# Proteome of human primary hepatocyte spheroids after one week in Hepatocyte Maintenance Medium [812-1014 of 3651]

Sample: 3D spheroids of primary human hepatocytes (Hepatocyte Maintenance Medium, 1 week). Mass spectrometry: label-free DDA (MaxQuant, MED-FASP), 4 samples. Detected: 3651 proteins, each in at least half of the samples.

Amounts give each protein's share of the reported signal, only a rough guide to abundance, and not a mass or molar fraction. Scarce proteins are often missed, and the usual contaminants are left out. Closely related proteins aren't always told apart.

{"rank": 812, "symbol": "GRPEL1", "accession": "Q9HAV7", "amount (ppm)": 140, "seen in": "4/4"}
{"rank": 813, "symbol": "RDX", "accession": "P35241", "amount (ppm)": 140, "seen in": "4/4"}
{"rank": 814, "symbol": "LACTB2", "accession": "Q53H82", "amount (ppm)": 140, "seen in": "4/4"}
{"rank": 815, "symbol": "LYPLA1", "accession": "O75608", "amount (ppm)": 140, "seen in": "4/4"}
{"rank": 816, "symbol": "PSMD13", "accession": "Q9UNM6", "amount (ppm)": 140, "seen in": "4/4"}
{"rank": 817, "symbol": "EIF2S3/EIF2S3B", "accession": "P41091", "amount (ppm)": 140, "seen in": "4/4"}
{"rank": 818, "symbol": "CYC1", "accession": "P08574", "amount (ppm)": 140, "seen in": "4/4"}
{"rank": 819, "symbol": "GARS1", "accession": "P41250", "amount (ppm)": 140, "seen in": "4/4"}
{"rank": 820, "symbol": "RPL27A", "accession": "P46776", "amount (ppm)": 140, "seen in": "4/4"}
{"rank": 821, "symbol": "PTBP1", "accession": "P26599", "amount (ppm)": 140, "seen in": "4/4"}
{"rank": 822, "symbol": "MYH10", "accession": "P35580", "amount (ppm)": 140, "seen in": "4/4"}
{"rank": 823, "symbol": "CYCS", "accession": "P99999", "amount (ppm)": 140, "seen in": "4/4"}
{"rank": 824, "symbol": "MVD", "accession": "P53602", "amount (ppm)": 140, "seen in": "4/4"}
{"rank": 825, "symbol": "DIAPH1", "accession": "O60610", "amount (ppm)": 140, "seen in": "4/4"}
{"rank": 826, "symbol": "PDHA1", "accession": "P08559", "amount (ppm)": 140, "seen in": "4/4"}
{"rank": 827, "symbol": "PSMC4", "accession": "P43686", "amount (ppm)": 140, "seen in": "4/4"}
{"rank": 828, "symbol": "LMAN2", "accession": "Q12907", "amount (ppm)": 140, "seen in": "4/4"}
{"rank": 829, "symbol": "TXNL1", "accession": "O43396", "amount (ppm)": 140, "seen in": "4/4"}
{"rank": 830, "symbol": "ITGB1", "accession": "P05556", "amount (ppm)": 140, "seen in": "4/4"}
{"rank": 831, "symbol": "ITIH3", "accession": "Q06033", "amount (ppm)": 140, "seen in": "4/4"}
{"rank": 832, "symbol": "PGM3", "accession": "O95394", "amount (ppm)": 140, "seen in": "4/4"}
{"rank": 833, "symbol": "TTC38", "accession": "Q5R3I4", "amount (ppm)": 140, "seen in": "4/4"}
{"rank": 834, "symbol": "ARPC2", "accession": "O15144", "amount (ppm)": 130, "seen in": "4/4"}
{"rank": 835, "symbol": "ATP5PF", "accession": "P18859", "amount (ppm)": 130, "seen in": "3/4"}
{"rank": 836, "symbol": "LACTB", "accession": "P83111", "amount (ppm)": 130, "seen in": "4/4"}
{"rank": 837, "symbol": "RNPEP", "accession": "Q9H4A4", "amount (ppm)": 130, "seen in": "4/4"}
{"rank": 838, "symbol": "PGM2", "accession": "Q96G03", "amount (ppm)": 130, "seen in": "4/4"}
{"rank": 839, "symbol": "STARD10", "accession": "Q9Y365", "amount (ppm)": 130, "seen in": "4/4"}
{"rank": 840, "symbol": "TXNRD1", "accession": "A0A182DWI3", "amount (ppm)": 130, "seen in": "4/4"}
{"rank": 841, "symbol": "DAD1", "accession": "P61803", "amount (ppm)": 130, "seen in": "4/4"}
{"rank": 842, "symbol": "SAA2", "accession": "P0DJI9", "amount (ppm)": 130, "seen in": "4/4"}
{"rank": 843, "symbol": "SAR1B", "accession": "Q9Y6B6", "amount (ppm)": 130, "seen in": "4/4"}
{"rank": 844, "symbol": "HEXB", "accession": "P07686", "amount (ppm)": 130, "seen in": "4/4"}
{"rank": 845, "symbol": "ERP44", "accession": "Q9BS26", "amount (ppm)": 130, "seen in": "4/4"}
{"rank": 846, "symbol": "PSMB2", "accession": "P49721", "amount (ppm)": 130, "seen in": "4/4"}
{"rank": 847, "symbol": "CTNND1", "accession": "O60716", "amount (ppm)": 130, "seen in": "4/4"}
{"rank": 848, "symbol": "APEX1", "accession": "P27695", "amount (ppm)": 130, "seen in": "4/4"}
{"rank": 849, "symbol": "STAT3", "accession": "P40763", "amount (ppm)": 130, "seen in": "4/4"}
{"rank": 850, "symbol": "RDH11", "accession": "Q8TC12", "amount (ppm)": 130, "seen in": "4/4"}
{"rank": 851, "symbol": "FLNA", "accession": "P21333", "amount (ppm)": 130, "seen in": "4/4"}
{"rank": 852, "symbol": "MICOS10", "accession": "Q5TGZ0", "amount (ppm)": 130, "seen in": "4/4"}
{"rank": 853, "symbol": "SERBP1", "accession": "Q8NC51", "amount (ppm)": 130, "seen in": "4/4"}
{"rank": 854, "symbol": "PON2", "accession": "Q15165", "amount (ppm)": 130, "seen in": "4/4"}
{"rank": 855, "symbol": "COASY", "accession": "Q13057", "amount (ppm)": 130, "seen in": "4/4"}
{"rank": 856, "symbol": "RTN3", "accession": "O95197", "amount (ppm)": 130, "seen in": "4/4"}
{"rank": 857, "symbol": "NDUFB10", "accession": "O96000", "amount (ppm)": 130, "seen in": "4/4"}
{"rank": 858, "symbol": "C8orf82", "accession": "Q6P1X6", "amount (ppm)": 130, "seen in": "4/4"}
{"rank": 859, "symbol": "FDXR", "accession": "P22570", "amount (ppm)": 130, "seen in": "4/4"}
{"rank": 860, "symbol": "ASPH", "accession": "Q12797", "amount (ppm)": 130, "seen in": "4/4"}
{"rank": 861, "symbol": "RGN", "accession": "Q15493", "amount (ppm)": 130, "seen in": "4/4"}
{"rank": 862, "symbol": "ANXA11", "accession": "P50995", "amount (ppm)": 130, "seen in": "4/4"}
{"rank": 863, "symbol": "GGH", "accession": "Q92820", "amount (ppm)": 130, "seen in": "4/4"}
{"rank": 864, "symbol": "EIF3J", "accession": "O75822", "amount (ppm)": 130, "seen in": "4/4"}
{"rank": 865, "symbol": "MYDGF", "accession": "Q969H8", "amount (ppm)": 130, "seen in": "4/4"}
{"rank": 866, "symbol": "C1R", "accession": "P00736", "amount (ppm)": 120, "seen in": "4/4"}
{"rank": 867, "symbol": "CBR4", "accession": "Q8N4T8", "amount (ppm)": 120, "seen in": "4/4"}
{"rank": 868, "symbol": "EPPK1", "accession": "P58107", "amount (ppm)": 120, "seen in": "4/4"}
{"rank": 869, "symbol": "HNRNPH1", "accession": "P31943", "amount (ppm)": 120, "seen in": "4/4"}
{"rank": 870, "symbol": "KPNB1", "accession": "Q14974", "amount (ppm)": 120, "seen in": "4/4"}
{"rank": 871, "symbol": "MBL2", "accession": "P11226", "amount (ppm)": 120, "seen in": "4/4"}
{"rank": 872, "symbol": "OCIAD2", "accession": "Q56VL3", "amount (ppm)": 120, "seen in": "4/4"}
{"rank": 873, "symbol": "MYLK", "accession": "Q15746", "amount (ppm)": 120, "seen in": "4/4"}
{"rank": 874, "symbol": "DDB1", "accession": "Q16531", "amount (ppm)": 120, "seen in": "4/4"}
{"rank": 875, "symbol": "RPL27", "accession": "P61353", "amount (ppm)": 120, "seen in": "4/4"}
{"rank": 876, "symbol": "HACL1", "accession": "Q9UJ83", "amount (ppm)": 120, "seen in": "4/4"}
{"rank": 877, "symbol": "SRPRA", "accession": "P08240", "amount (ppm)": 120, "seen in": "4/4"}
{"rank": 878, "symbol": "RAB2A", "accession": "P61019", "amount (ppm)": 120, "seen in": "4/4"}
{"rank": 879, "symbol": "AKR7A2", "accession": "O43488", "amount (ppm)": 120, "seen in": "4/4"}
{"rank": 880, "symbol": "ATP5F1D", "accession": "P30049", "amount (ppm)": 120, "seen in": "4/4"}
{"rank": 881, "symbol": "QARS1", "accession": "P47897", "amount (ppm)": 120, "seen in": "4/4"}
{"rank": 882, "symbol": "TMEM97", "accession": "Q5BJF2", "amount (ppm)": 120, "seen in": "4/4"}
{"rank": 883, "symbol": "SLC25A18", "accession": "Q9H1K4", "amount (ppm)": 120, "seen in": "4/4"}
{"rank": 884, "symbol": "RER1", "accession": "O15258", "amount (ppm)": 120, "seen in": "4/4"}
{"rank": 885, "symbol": "RTCB", "accession": "Q9Y3I0", "amount (ppm)": 120, "seen in": "4/4"}
{"rank": 886, "symbol": "CP", "accession": "P00450", "amount (ppm)": 120, "seen in": "4/4"}
{"rank": 887, "symbol": "CSTB", "accession": "P04080", "amount (ppm)": 120, "seen in": "4/4"}
{"rank": 888, "symbol": "CERS2", "accession": "Q96G23", "amount (ppm)": 120, "seen in": "4/4"}
{"rank": 889, "symbol": "RPL34", "accession": "P49207", "amount (ppm)": 120, "seen in": "4/4"}
{"rank": 890, "symbol": "CYB5R1", "accession": "Q9UHQ9", "amount (ppm)": 120, "seen in": "4/4"}
{"rank": 891, "symbol": "TBC1D15", "accession": "Q8TC07", "amount (ppm)": 120, "seen in": "4/4"}
{"rank": 892, "symbol": "RPS25", "accession": "P62851", "amount (ppm)": 120, "seen in": "4/4"}
{"rank": 893, "symbol": "RPL15", "accession": "P61313", "amount (ppm)": 120, "seen in": "4/4"}
{"rank": 894, "symbol": "TPM1", "accession": "P09493", "amount (ppm)": 120, "seen in": "4/4"}
{"rank": 895, "symbol": "SERPINF2", "accession": "P08697", "amount (ppm)": 120, "seen in": "4/4"}
{"rank": 896, "symbol": "PRAP1", "accession": "Q96NZ9", "amount (ppm)": 110, "seen in": "4/4"}
{"rank": 897, "symbol": "CAPZB", "accession": "P47756", "amount (ppm)": 110, "seen in": "4/4"}
{"rank": 898, "symbol": "PSMB3", "accession": "P49720", "amount (ppm)": 110, "seen in": "4/4"}
{"rank": 899, "symbol": "PTMS", "accession": "P20962", "amount (ppm)": 110, "seen in": "4/4"}
{"rank": 900, "symbol": "KMO", "accession": "O15229", "amount (ppm)": 110, "seen in": "4/4"}
{"rank": 901, "symbol": "PNP", "accession": "P00491", "amount (ppm)": 110, "seen in": "4/4"}
{"rank": 902, "symbol": "CYP2B6", "accession": "P20813", "amount (ppm)": 110, "seen in": "3/4"}
{"rank": 903, "symbol": "PSMA5", "accession": "P28066", "amount (ppm)": 110, "seen in": "4/4"}
{"rank": 904, "symbol": "ATP5IF1", "accession": "Q9UII2", "amount (ppm)": 110, "seen in": "4/4"}
{"rank": 905, "symbol": "XDH", "accession": "P47989", "amount (ppm)": 110, "seen in": "4/4"}
{"rank": 906, "symbol": "GSS", "accession": "P48637", "amount (ppm)": 110, "seen in": "4/4"}
{"rank": 907, "symbol": "TSKU", "accession": "Q8WUA8", "amount (ppm)": 110, "seen in": "4/4"}
{"rank": 908, "symbol": "PRKAG1", "accession": "P54619", "amount (ppm)": 110, "seen in": "4/4"}
{"rank": 909, "symbol": "RPL31", "accession": "P62899", "amount (ppm)": 110, "seen in": "4/4"}
{"rank": 910, "symbol": "SLC37A4", "accession": "O43826", "amount (ppm)": 110, "seen in": "4/4"}
{"rank": 911, "symbol": "ILVBL", "accession": "A1L0T0", "amount (ppm)": 110, "seen in": "4/4"}
{"rank": 912, "symbol": "AMT", "accession": "P48728", "amount (ppm)": 110, "seen in": "4/4"}
{"rank": 913, "symbol": "EIF2S2", "accession": "P20042", "amount (ppm)": 110, "seen in": "4/4"}
{"rank": 914, "symbol": "RPS21", "accession": "P63220", "amount (ppm)": 110, "seen in": "4/4"}
{"rank": 915, "symbol": "ECHDC1", "accession": "Q9NTX5", "amount (ppm)": 110, "seen in": "4/4"}
{"rank": 916, "symbol": "NHERF1", "accession": "O14745", "amount (ppm)": 110, "seen in": "4/4"}
{"rank": 917, "symbol": "RPL23", "accession": "P62829", "amount (ppm)": 110, "seen in": "4/4"}
{"rank": 918, "symbol": "ERG28", "accession": "Q9UKR5", "amount (ppm)": 110, "seen in": "4/4"}
{"rank": 919, "symbol": "USP9X", "accession": "Q93008", "amount (ppm)": 110, "seen in": "4/4"}
{"rank": 920, "symbol": "DDX39B", "accession": "Q13838", "amount (ppm)": 110, "seen in": "4/4"}
{"rank": 921, "symbol": "SBDS", "accession": "Q9Y3A5", "amount (ppm)": 110, "seen in": "4/4"}
{"rank": 922, "symbol": "CALU", "accession": "O43852", "amount (ppm)": 110, "seen in": "3/4"}
{"rank": 923, "symbol": "GSTT1", "accession": "P30711", "amount (ppm)": 110, "seen in": "4/4"}
{"rank": 924, "symbol": "DDX1", "accession": "Q92499", "amount (ppm)": 110, "seen in": "4/4"}
{"rank": 925, "symbol": "LETM1", "accession": "O95202", "amount (ppm)": 110, "seen in": "4/4"}
{"rank": 926, "symbol": "DPP4", "accession": "P27487", "amount (ppm)": 110, "seen in": "4/4"}
{"rank": 927, "symbol": "SERPINF1", "accession": "P36955", "amount (ppm)": 110, "seen in": "4/4"}
{"rank": 928, "symbol": "CLPP", "accession": "Q16740", "amount (ppm)": 110, "seen in": "4/4"}
{"rank": 929, "symbol": "NDRG2", "accession": "Q9UN36", "amount (ppm)": 110, "seen in": "4/4"}
{"rank": 930, "symbol": "RAB18", "accession": "Q9NP72", "amount (ppm)": 110, "seen in": "4/4"}
{"rank": 931, "symbol": "CHCHD3", "accession": "Q9NX63", "amount (ppm)": 110, "seen in": "4/4"}
{"rank": 932, "symbol": "KARS1", "accession": "Q15046", "amount (ppm)": 110, "seen in": "4/4"}
{"rank": 933, "symbol": "CYB5B", "accession": "H3BUX2", "amount (ppm)": 110, "seen in": "4/4"}
{"rank": 934, "symbol": "C1S", "accession": "P09871", "amount (ppm)": 110, "seen in": "4/4"}
{"rank": 935, "symbol": "A2M", "accession": "P01023", "amount (ppm)": 110, "seen in": "4/4"}
{"rank": 936, "symbol": "ADHFE1", "accession": "Q8IWW8", "amount (ppm)": 110, "seen in": "4/4"}
{"rank": 937, "symbol": "FGL1", "accession": "Q08830", "amount (ppm)": 100, "seen in": "4/4"}
{"rank": 938, "symbol": "RAB5C", "accession": "P51148", "amount (ppm)": 100, "seen in": "4/4"}
{"rank": 939, "symbol": "SACM1L", "accession": "Q9NTJ5", "amount (ppm)": 100, "seen in": "4/4"}
{"rank": 940, "symbol": "CFH", "accession": "P08603", "amount (ppm)": 100, "seen in": "4/4"}
{"rank": 941, "symbol": "PDLIM5", "accession": "Q96HC4", "amount (ppm)": 100, "seen in": "4/4"}
{"rank": 942, "symbol": "SHROOM3", "accession": "Q8TF72", "amount (ppm)": 100, "seen in": "3/4"}
{"rank": 943, "symbol": "USP5", "accession": "P45974", "amount (ppm)": 100, "seen in": "4/4"}
{"rank": 944, "symbol": "NPC2", "accession": "P61916", "amount (ppm)": 100, "seen in": "4/4"}
{"rank": 945, "symbol": "UBE2L3/UBE2L5", "accession": "P68036", "amount (ppm)": 100, "seen in": "4/4"}
{"rank": 946, "symbol": "FDFT1", "accession": "P37268", "amount (ppm)": 100, "seen in": "4/4"}
{"rank": 947, "symbol": "DNAJA2", "accession": "O60884", "amount (ppm)": 100, "seen in": "4/4"}
{"rank": 948, "symbol": "SEPTIN9", "accession": "Q9UHD8", "amount (ppm)": 100, "seen in": "4/4"}
{"rank": 949, "symbol": "TUBA4A", "accession": "P68366", "amount (ppm)": 100, "seen in": "4/4"}
{"rank": 950, "symbol": "MACROD1", "accession": "Q9BQ69", "amount (ppm)": 100, "seen in": "4/4"}
{"rank": 951, "symbol": "CAPN1", "accession": "P07384", "amount (ppm)": 100, "seen in": "4/4"}
{"rank": 952, "symbol": "SRSF1", "accession": "Q07955", "amount (ppm)": 100, "seen in": "4/4"}
{"rank": 953, "symbol": "PSMB4", "accession": "P28070", "amount (ppm)": 100, "seen in": "4/4"}
{"rank": 954, "symbol": "ACADL", "accession": "P28330", "amount (ppm)": 100, "seen in": "4/4"}
{"rank": 955, "symbol": "TMED5", "accession": "Q9Y3A6", "amount (ppm)": 100, "seen in": "4/4"}
{"rank": 956, "symbol": "CYP51A1", "accession": "Q16850", "amount (ppm)": 100, "seen in": "4/4"}
{"rank": 957, "symbol": "MGST3", "accession": "O14880", "amount (ppm)": 100, "seen in": "4/4"}
{"rank": 958, "symbol": "PTPRF", "accession": "P10586", "amount (ppm)": 100, "seen in": "4/4"}
{"rank": 959, "symbol": "FBLN1", "accession": "P23142", "amount (ppm)": 100, "seen in": "4/4"}
{"rank": 960, "symbol": "CORO1C", "accession": "Q9ULV4", "amount (ppm)": 100, "seen in": "4/4"}
{"rank": 961, "symbol": "EIF5", "accession": "P55010", "amount (ppm)": 100, "seen in": "4/4"}
{"rank": 962, "symbol": "FKBP1A", "accession": "P62942", "amount (ppm)": 100, "seen in": "4/4"}
{"rank": 963, "symbol": "ABHD10", "accession": "Q9NUJ1", "amount (ppm)": 100, "seen in": "4/4"}
{"rank": 964, "symbol": "UBE2N", "accession": "P61088", "amount (ppm)": 100, "seen in": "4/4"}
{"rank": 965, "symbol": "ATP6V1B2", "accession": "P21281", "amount (ppm)": 100, "seen in": "4/4"}
{"rank": 966, "symbol": "NSFL1C", "accession": "Q9UNZ2", "amount (ppm)": 99, "seen in": "4/4"}
{"rank": 967, "symbol": "NOMO2/NOMO3", "accession": "Q5JPE7", "amount (ppm)": 99, "seen in": "4/4"}
{"rank": 968, "symbol": "DPP3", "accession": "Q9NY33", "amount (ppm)": 99, "seen in": "4/4"}
{"rank": 969, "symbol": "TIMM44", "accession": "O43615", "amount (ppm)": 99, "seen in": "4/4"}
{"rank": 970, "symbol": "RPL29", "accession": "P47914", "amount (ppm)": 99, "seen in": "4/4"}
{"rank": 971, "symbol": "ETHE1", "accession": "O95571", "amount (ppm)": 99, "seen in": "4/4"}
{"rank": 972, "symbol": "CSRP1", "accession": "P21291", "amount (ppm)": 98, "seen in": "4/4"}
{"rank": 973, "symbol": "ETF1", "accession": "P62495", "amount (ppm)": 98, "seen in": "4/4"}
{"rank": 974, "symbol": "C9", "accession": "P02748", "amount (ppm)": 98, "seen in": "4/4"}
{"rank": 975, "symbol": "RTN1", "accession": "Q16799", "amount (ppm)": 98, "seen in": "4/4"}
{"rank": 976, "symbol": "TPP1", "accession": "O14773", "amount (ppm)": 98, "seen in": "4/4"}
{"rank": 977, "symbol": "EIF3E", "accession": "P60228", "amount (ppm)": 98, "seen in": "4/4"}
{"rank": 978, "symbol": "SORBS2", "accession": "O94875", "amount (ppm)": 97, "seen in": "4/4"}
{"rank": 979, "symbol": "DNAJA1", "accession": "P31689", "amount (ppm)": 97, "seen in": "4/4"}
{"rank": 980, "symbol": "ERO1A", "accession": "Q96HE7", "amount (ppm)": 97, "seen in": "4/4"}
{"rank": 981, "symbol": "ARCN1", "accession": "P48444", "amount (ppm)": 97, "seen in": "4/4"}
{"rank": 982, "symbol": "AFG3L2", "accession": "Q9Y4W6", "amount (ppm)": 97, "seen in": "4/4"}
{"rank": 983, "symbol": "GNB2", "accession": "P62879", "amount (ppm)": 97, "seen in": "4/4"}
{"rank": 984, "symbol": "TUBA1C", "accession": "Q9BQE3", "amount (ppm)": 96, "seen in": "4/4"}
{"rank": 985, "symbol": "SLC22A1", "accession": "O15245", "amount (ppm)": 96, "seen in": "4/4"}
{"rank": 986, "symbol": "CRYM", "accession": "Q14894", "amount (ppm)": 96, "seen in": "4/4"}
{"rank": 987, "symbol": "VPS35", "accession": "Q96QK1", "amount (ppm)": 96, "seen in": "4/4"}
{"rank": 988, "symbol": "PLPBP", "accession": "O94903", "amount (ppm)": 95, "seen in": "4/4"}
{"rank": 989, "symbol": "CISD2", "accession": "Q8N5K1", "amount (ppm)": 95, "seen in": "4/4"}
{"rank": 990, "symbol": "SEC63", "accession": "Q9UGP8", "amount (ppm)": 95, "seen in": "3/4"}
{"rank": 991, "symbol": "ATP6V1A", "accession": "P38606", "amount (ppm)": 95, "seen in": "4/4"}
{"rank": 992, "symbol": "LPCAT3", "accession": "Q6P1A2", "amount (ppm)": 94, "seen in": "4/4"}
{"rank": 993, "symbol": "NDUFS8", "accession": "O00217", "amount (ppm)": 94, "seen in": "4/4"}
{"rank": 994, "symbol": "EIF4B", "accession": "P23588", "amount (ppm)": 94, "seen in": "4/4"}
{"rank": 995, "symbol": "ATL3", "accession": "Q6DD88", "amount (ppm)": 93, "seen in": "4/4"}
{"rank": 996, "symbol": "RPL9", "accession": "P32969", "amount (ppm)": 93, "seen in": "4/4"}
{"rank": 997, "symbol": "EIF3L", "accession": "Q9Y262", "amount (ppm)": 92, "seen in": "4/4"}
{"rank": 998, "symbol": "GFUS", "accession": "Q13630", "amount (ppm)": 92, "seen in": "4/4"}
{"rank": 999, "symbol": "PKM", "accession": "P14618", "amount (ppm)": 92, "seen in": "4/4"}
{"rank": 1000, "symbol": "ITPR2", "accession": "Q14571", "amount (ppm)": 92, "seen in": "4/4"}
{"rank": 1001, "symbol": "HDHD3", "accession": "Q9BSH5", "amount (ppm)": 92, "seen in": "4/4"}
{"rank": 1002, "symbol": "UBR4", "accession": "Q5T4S7", "amount (ppm)": 92, "seen in": "4/4"}
{"rank": 1003, "symbol": "PRG4", "accession": "Q92954", "amount (ppm)": 92, "seen in": "4/4"}
{"rank": 1004, "symbol": "H3BN98", "accession": "H3BN98", "amount (ppm)": 92, "seen in": "4/4"}
{"rank": 1005, "symbol": "SDHD", "accession": "O14521", "amount (ppm)": 91, "seen in": "4/4"}
{"rank": 1006, "symbol": "SCD", "accession": "O00767", "amount (ppm)": 91, "seen in": "4/4"}
{"rank": 1007, "symbol": "ATP5F1E", "accession": "P56381", "amount (ppm)": 91, "seen in": "4/4"}
{"rank": 1008, "symbol": "GLYCTK", "accession": "Q8IVS8", "amount (ppm)": 91, "seen in": "4/4"}
{"rank": 1009, "symbol": "SUOX", "accession": "P51687", "amount (ppm)": 90, "seen in": "4/4"}
{"rank": 1010, "symbol": "CLEC3B", "accession": "P05452", "amount (ppm)": 90, "seen in": "4/4"}
{"rank": 1011, "symbol": "HNMT", "accession": "P50135", "amount (ppm)": 89, "seen in": "4/4"}
{"rank": 1012, "symbol": "FKBP3", "accession": "Q00688", "amount (ppm)": 89, "seen in": "4/4"}
{"rank": 1013, "symbol": "GGCX", "accession": "P38435", "amount (ppm)": 89, "seen in": "4/4"}
{"rank": 1014, "symbol": "IGFBP2", "accession": "P18065", "amount (ppm)": 89, "seen in": "4/4"}